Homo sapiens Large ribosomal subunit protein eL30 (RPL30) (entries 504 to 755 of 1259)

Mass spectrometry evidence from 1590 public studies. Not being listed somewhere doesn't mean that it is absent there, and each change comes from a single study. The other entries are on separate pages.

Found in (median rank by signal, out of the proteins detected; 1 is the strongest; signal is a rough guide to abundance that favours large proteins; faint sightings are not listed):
metastatic pancreatic ductal adenocarcinoma tumor  rank 740 of 7000 (1 study)
ML-2 cells  rank 670 of 5800 (1 study)
monocyte-derived mature dendritic cells  rank 550 of 3900 (1 study)
KGN cells  rank 560 of 4100 (3 studies, 560 to 690)
monocytes (Homo sapiens with Zika virus)  rank 470 of 2800 (1 study)
CFPAC-1 cells  rank 410 of 2200 (2 studies, 390 to 440)
NB4 cells  rank 620 of 4900 (2 studies, 560 to 680)
low-grade serous ovarian cancer cells  rank 520 of 3400 (1 study)
22Rv1 cells  rank 630 of 5100 (9 studies, middle half 370 to 1100)
HFFF2 cells  rank 730 of 6700 (1 study)
iPSC-derived astrocytes  rank 740 of 6800 (4 studies, 280 to 1800)
bone marrow leukemic blasts  rank 420 of 2200 (1 study)
Hep3B2.1-7 cells  rank 730 of 6600 (1 study)
SNU-387 cells  rank 710 of 6300 (2 studies, 300 to 1100)
A549-ACE2 cells  rank 680 of 5700 (3 studies, 370 to 800)
SiHa cells  rank 340 of 1400 (1 study)
SQ20B cells  rank 510 of 3200 (1 study)
skin  rank 480 of 2900 (13 studies, middle half 380 to 590)
chorionic villi  rank 350 of 1500 (1 study)
HFE cells  rank 370 of 1700 (1 study)
glioblastoma stem cells  rank 500 of 2900 (2 studies, 440 to 550)
monocyte-derived mature dendritic cells (Homo sapiens with Human alphaherpesvirus 1)  rank 580 of 3900 (1 study)
pancreatic islets  rank 630 of 4700 (3 studies, 460 to 790)
KYSE-270 cells  rank 840 of 8300 (1 study)
urinary bladder  rank 510 of 3100 (2 studies, 490 to 530)
nasal epithelium ALI culture (Homo sapiens with Severe acute respiratory syndrome coronavirus 2)  rank 610 of 4300 (1 study)
diffuse intrinsic pontine glioma cells  rank 470 of 2600 (1 study)
T2 cells  rank 640 of 4700 (1 study)
nasal epithelium ALI culture  rank 610 of 4300 (1 study)
HFFF-TERT fibroblasts  rank 770 of 6900 (2 studies, 740 to 800)
anus  rank 470 of 2600 (1 study)
placental villi  rank 530 of 3200 (1 study)
iPSC-derived podocytes  rank 550 of 3400 (1 study)
frontal cortex  rank 680 of 5300 (2 studies, 460 to 910)
HCCLM3 cells  rank 720 of 5800 (1 study)
lung  rank 520 of 3100 (11 studies, middle half 400 to 800)
hCMEC/D3 cells  rank 700 of 5500 (2 studies, 560 to 840)
midbrain organoids  rank 750 of 6300 (1 study)
epidermis  rank 410 of 1900 (5 studies, 180 to 470)
DKFZ-BT66 cells  rank 720 of 5700 (1 study)
neural stem cell spheroids  rank 490 of 2600 (1 study)
differentiated neural progenitor cells  rank 740 of 5900 (1 study)
oral squamous cell carcinoma tissue  rank 400 of 1700 (1 study)
SNU-423 cells  rank 780 of 6600 (1 study)
mature monocyte-derived dendritic cells (Homo sapiens with human herpesvirus 2)  rank 590 of 3800 (1 study)
fibroblasts (Homo sapiens with Murine respirovirus)  rank 820 of 7300 (1 study)
granulosa cells  rank 610 of 4000 (4 studies, 170 to 1200)
VCaP cells  rank 760 of 6300 (2 studies, 270 to 1200)
triple-negative breast cancer cells  rank 460 of 2300 (1 study)
TIG-3 cells  rank 790 of 6700 (1 study)
induced regulatory T cells  rank 570 of 3500 (1 study)
medial ganglionic eminence  rank 270 of 760 (1 study)
mature monocyte-derived dendritic cells (Homo sapiens with human herpesvirus 1)  rank 600 of 3800 (1 study)
cortical neurons  rank 450 of 2200 (1 study)
SNU-C5 cells (Homo sapiens with Escherichia coli)  rank 930 of 9100 (1 study)
SUIT-2.028 cells  rank 410 of 1700 (1 study)
N/TERT-1 keratinocytes  rank 810 of 6900 (1 study)
femoral artery  rank 590 of 3600 (1 study)
A549-ACE2 cells (Homo sapiens with Severe acute respiratory syndrome coronavirus 2)  rank 740 of 5700 (3 studies, 420 to 820)
placental villi (Homo sapiens with Zika virus)  rank 560 of 3200 (1 study)
monocyte-derived mature dendritic cells (Homo sapiens with Human alphaherpesvirus 2)  rank 610 of 3900 (1 study)
breast tumor  rank 590 of 3700 (8 studies, middle half 380 to 940)
prostate  rank 500 of 2500 (5 studies, 430 to 600)
iPSC-derived cardiomyocytes  rank 670 of 4600 (8 studies, middle half 380 to 810)
luminal progenitor cells  rank 750 of 5800 (1 study)
UPMM2 cells  rank 540 of 3000 (1 study)
valve interstitial cells  rank 860 of 7600 (1 study)
monocytes  rank 530 of 2900 (4 studies, 240 to 1300)
ME-1 cells  rank 750 of 5800 (1 study)
pancreatic ductal adenocarcinoma cells  rank 380 of 1400 (1 study)
SK-BR-3 cells  rank 750 of 5600 (3 studies, 230 to 1300)
SiHa cells (Homo sapiens with Human papillomavirus type 16)  rank 630 of 3900 (1 study)
high-grade glioma  rank 590 of 3500 (2 studies, 510 to 670)
umbilical cord blood  rank 470 of 2200 (1 study)
HFFF-TERT fibroblasts (Homo sapiens with Human betaherpesvirus 5)  rank 840 of 7000 (2 studies, 260 to 1400)
Burkitt lymphoma tumor  rank 700 of 4900 (1 study)
MM6 cells  rank 780 of 5900 (1 study)
paraganglioma  rank 600 of 3500 (1 study)
KCNR cells  rank 950 of 8700 (1 study)
SNU-C5 cells  rank 910 of 8000 (1 study)
SU-DIPGXIII cells  rank 520 of 2600 (1 study)
UPMM3 cells  rank 580 of 3200 (1 study)
bone marrow reticulocytes  rank 430 of 1700 (1 study)
Hs 578T cells  rank 770 of 5600 (2 studies, 560 to 990)
Patu-T cells  rank 540 of 2800 (1 study)
2-cell embryo  rank 810 of 6100 (1 study)
esophagus  rank 550 of 2800 (6 studies, 250 to 830)
MSTO-211H spheroids  rank 200 of 360 (1 study)
maternal-fetal contact region  rank 360 of 1200 (1 study)
pancreatic stroma  rank 470 of 2000 (1 study)
SW1710 cells  rank 520 of 2500 (1 study)
terminal ileum  rank 410 of 1500 (1 study)
T47D cells  rank 680 of 4300 (8 studies, middle half 600 to 860)
reticulocytes  rank 360 of 1200 (1 study)
striatum  rank 310 of 840 (1 study)
gastric tumor tissue immune cells  rank 430 of 1600 (1 study)
BT-549 cells  rank 820 of 5900 (4 studies, 270 to 1000)
C-28/I2 cells  rank 660 of 3800 (1 study)
bile duct  rank 560 of 2800 (2 studies, 390 to 730)
bone marrow-derived mesenchymal stromal cells  rank 280 of 650 (1 study)
NB1 cells  rank 990 of 8300 (2 studies, 720 to 1300)
medulloblastoma  rank 950 of 7700 (2 studies, 870 to 1000)
cartilage chondrocytes  rank 600 of 3100 (1 study)
low-density neutrophils  rank 620 of 3200 (1 study)
PNT1A cells  rank 800 of 5300 (1 study)
breast lobules  rank 330 of 900 (1 study)
dorsal subventricular zone  rank 300 of 770 (1 study)
lateral ganglionic eminence  rank 310 of 770 (1 study)
prostate tumor xenograft  rank 430 of 1500 (1 study)
subplate  rank 320 of 830 (1 study)
Ewing sarcoma xenograft tumors (Homo sapiens with Mus musculus)  rank 830 of 5600 (1 study)
patient-derived tumoroids  rank 910 of 6600 (1 study)
hESC-derived organoids  rank 940 of 7200 (1 study)
HEK293T cells (Homo sapiens with Severe acute respiratory syndrome coronavirus 2)  rank 810 of 5200 (1 study)
Capan-2 cells  rank 550 of 2400 (3 studies, 430 to 560)
transplanted colon organoids  rank 770 of 4700 (1 study)
colon  rank 670 of 3500 (10 studies, middle half 440 to 770)
adrenal gland  rank 900 of 6300 (3 studies, 780 to 2400)
iPSC-derived myoblasts  rank 860 of 5700 (1 study)
skin dermal-epidermal junction  rank 340 of 920 (1 study)
H1944 cells  rank 590 of 2700 (1 study)
kidney cortex  rank 640 of 3100 (3 studies, 390 to 1000)
pericytes (Homo sapiens with Human immunodeficiency virus 1 with Severe acute respiratory syndrome coronavirus 2)  rank 920 of 6500 (1 study)
1BR3-hTERT cells  rank 980 of 7400 (1 study)
skeletal muscle myotubes  rank 670 of 3400 (2 studies, 160 to 1200)
skull  rank 750 of 4200 (2 studies, 520 to 980)
ileum  rank 690 of 3500 (1 study)
OSU-CLL cells  rank 340 of 840 (1 study)
honeycomb cyst airway  rank 690 of 3500 (1 study)
medulloblastoma tumor  rank 1100 of 8300 (1 study)
LNCaP AI cells  rank 960 of 6700 (1 study)
LNCaP-abl cells  rank 510 of 1900 (1 study)
bone marrow mesenchymal stem cells  rank 750 of 4000 (3 studies, 410 to 1200)
CHP-212 cells  rank 520 of 1900 (1 study)
bone marrow stromal cells  rank 630 of 2800 (2 studies, 400 to 860)
placenta  rank 480 of 1600 (3 studies, 450 to 710)
Mast97 cells  rank 1100 of 8700 (1 study)
foreskin fibroblasts  rank 660 of 3000 (3 studies, 290 to 1500)
proximal tubular epithelial cells  rank 960 of 6400 (1 study)
liver  rank 820 of 4600 (20 studies, middle half 610 to 1200)
cerebellar white matter  rank 360 of 890 (1 study)
air-liquid interface bronchial epithelial cultures (Homo sapiens with Rhinovirus C)  rank 530 of 1900 (1 study)
pancreatic cancer cell lines  rank 720 of 3500 (1 study)
ReN-derived astrocytes  rank 590 of 2300 (1 study)
acute myeloid leukemia cells  rank 800 of 4300 (1 study)
KM12 cells  rank 920 of 5500 (2 studies, 380 to 1500)
pancreatic tumor stroma  rank 540 of 1900 (1 study)
myoblasts  rank 640 of 2700 (2 studies, 360 to 920)
MCF7-TR cells  rank 700 of 3100 (1 study)
pericytes (Homo sapiens with Severe acute respiratory syndrome coronavirus 2)  rank 1000 of 6500 (1 study)
GSC456 glioblastoma stem cells  rank 1000 of 7000 (1 study)
MAST109 cells  rank 1200 of 8700 (1 study)
MDA-MB-435 cells  rank 560 of 2000 (1 study)
podocytes  rank 650 of 2700 (2 studies, 460 to 840)
stem cell-derived islets  rank 860 of 4700 (1 study)
bone marrow mesenchymal stromal cells  rank 880 of 4800 (2 studies, 410 to 1300)
esophageal epithelium  rank 640 of 2500 (1 study)
skin mast cells  rank 690 of 2900 (1 study)
WaGa cells (Homo sapiens with Merkel cell polyomavirus)  rank 820 of 4200 (1 study)
sonicate fluid  rank 670 of 2700 (1 study)
MCF7 and T47D cells  rank 1100 of 7400 (1 study)
fibroblasts  rank 980 of 5700 (6 studies, 140 to 1600)
fibroblasts (Homo sapiens with Human betaherpesvirus 5)  rank 1100 of 6900 (1 study)
HFF-1 cells  rank 890 of 4700 (4 studies, 87 to 1100)
HCA2 fibroblasts  rank 580 of 2000 (1 study)
spinal cord  rank 380 of 820 (1 study)
sputum  rank 560 of 1800 (3 studies, 300 to 1100)
liver spheroids  rank 800 of 3700 (2 studies, 670 to 940)
appendix  rank 590 of 2000 (1 study)
colon mucosa  rank 810 of 3700 (4 studies, 600 to 970)
BT-474 cells  rank 1000 of 5800 (4 studies, 300 to 1600)
iPS cells  rank 770 of 3400 (5 studies, 430 to 1100)
substantia nigra  rank 930 of 4800 (3 studies, 900 to 3100)
left atrium  rank 970 of 5300 (1 study)
epidermis of skin equivalent  rank 820 of 3700 (1 study)
cultured breast cell line  rank 1100 of 6900 (1 study)
TT cells  rank 1200 of 8100 (1 study)
HGEK-16 gingival keratinocytes  rank 750 of 3100 (1 study)
embryoid bodies  rank 1200 of 7200 (1 study)
sperm  rank 860 of 4000 (7 studies, 280 to 1800)
craniopharyngioma  rank 820 of 3600 (1 study)
meningioma  rank 630 of 2100 (1 study)
seminal vesicle  rank 590 of 1800 (1 study)
gastric tumor tissue  rank 540 of 1500 (1 study)
exocrine pancreas parenchyma  rank 690 of 2500 (1 study)
cerebellar cortex  rank 390 of 790 (1 study)
myocardium  rank 740 of 2800 (1 study)
osteoblasts  rank 1200 of 7100 (1 study)
retinal pigment epithelium  rank 1200 of 7100 (1 study)
astrocytes (Homo sapiens with Human immunodeficiency virus 1 with Severe acute respiratory syndrome coronavirus 2)  rank 1100 of 5600 (1 study)
glioblastoma  rank 830 of 3400 (8 studies, middle half 540 to 1000)
synovial membrane  rank 1200 of 7000 (1 study)
dermis  rank 560 of 1500 (2 studies, 480 to 640)
HEK293T cells (Homo sapiens with Human immunodeficiency virus 1)  rank 430 of 890 (1 study)
TEX cells  rank 1200 of 6800 (1 study)
bone marrow plasma cells  rank 1000 of 4900 (2 studies, 130 to 1900)
right atrial appendage  rank 900 of 3900 (1 study)
endothelial cells  rank 740 of 2700 (2 studies, 510 to 970)
hepatocytes  rank 860 of 3500 (7 studies, 520 to 1200)
dermal microvascular endothelial cells  rank 1200 of 6700 (2 studies, 760 to 1600)
retina  rank 930 of 4100 (2 studies, 650 to 1200)
intrahepatic cholangiocarcinoma cell lines  rank 750 of 2700 (1 study)
OE19 cells  rank 830 of 3200 (1 study)
iPSC-derived macrophages  rank 980 of 4500 (4 studies, 230 to 2400)
adipose tissue mast cells  rank 800 of 3000 (1 study)
giant cell tumor of bone cells  rank 1200 of 7000 (1 study)
astrocytes (Homo sapiens with Severe acute respiratory syndrome coronavirus 2)  rank 1100 of 5600 (1 study)
CHME3 cells  rank 900 of 3800 (1 study)
THP-1 macrophages (Homo sapiens with Vaccinia virus)  rank 1200 of 7200 (1 study)
stem cell-derived cardiomyocyte aggregates  rank 930 of 4000 (1 study)
HGEK-16 gingival keratinocytes (Homo sapiens with Aggregatibacter aphrophilus)  rank 860 of 3300 (1 study)
PeTa cells  rank 900 of 3700 (1 study)
NCI-H838 cells  rank 840 of 3100 (1 study)
intervertebral disc  rank 560 of 1400 (1 study)
kidney  rank 840 of 3200 (7 studies, 340 to 1700)
EBC-1 cells  rank 1100 of 5000 (2 studies, 960 to 1200)
interventricular septum  rank 1100 of 5400 (1 study)
THP-1 cells (Homo sapiens with Mycobacterium marinum)  rank 830 of 3100 (1 study)
trophectoderm stem cells  rank 830 of 3000 (1 study)
HGEK-16 gingival keratinocytes (Homo sapiens with Aggregatibacter actinomycetemcomitans)  rank 870 of 3300 (1 study)
gastric tumor stroma  rank 600 of 1500 (1 study)
HGEK-16 gingival keratinocytes (Homo sapiens with Aggregatibacter aphrophilus with Aggregatibacter actinomycetemcomitans)  rank 890 of 3300 (1 study)
sensorimotor cortex  rank 880 of 3200 (1 study)
internal thoracic artery endothelial cells  rank 850 of 3000 (1 study)
HEK293T cells (Homo sapiens with Human immunodeficiency virus 2)  rank 440 of 810 (1 study)
pleura  rank 1200 of 5500 (1 study)
3D intestinal model  rank 520 of 1100 (1 study)
iPSC-derived cortical neurons  rank 1200 of 5500 (2 studies, 310 to 2000)
H1792 cells  rank 850 of 2900 (1 study)
differentiated SH-SY5Y cells  rank 580 of 1300 (1 study)
temporal cortex  rank 1200 of 5300 (1 study)
brown adipocytes  rank 880 of 3100 (1 study)
cartilage  rank 400 of 620 (1 study)
follicular fluid  rank 510 of 980 (1 study)
brainstem  rank 1000 of 4000 (1 study)
iPSC-derived neural cells  rank 1500 of 8300 (1 study)
right atrium  rank 1200 of 5200 (2 studies, 960 to 1400)
HFF-1 cells (Homo sapiens with Monkeypox virus)  rank 900 of 3000 (1 study)
intestinal epithelial cell monolayers  rank 1200 of 5500 (1 study)
iris  rank 860 of 2800 (1 study)
osteosarcoma cells  rank 1400 of 7100 (1 study)
tear fluid  rank 850 of 2700 (6 studies, 490 to 1100)
RERF-LC-KJ cells  rank 940 of 3300 (1 study)
1411H cells  rank 760 of 2100 (1 study)
coronary artery smooth muscle cells  rank 1000 of 3600 (2 studies, 990 to 1000)
middle temporal gyrus  rank 950 of 3200 (1 study)
small airway  rank 860 of 2600 (1 study)
HCT-15 cells  rank 1300 of 5900 (2 studies, 420 to 2100)
heart  rank 880 of 2800 (5 studies, 430 to 1000)
myospheres  rank 830 of 2500 (1 study)
3D intestinal model (Homo sapiens with Entamoeba histolytica)  rank 590 of 1200 (1 study)
trophoblast stem cells  rank 1200 of 5200 (2 studies, 250 to 2200)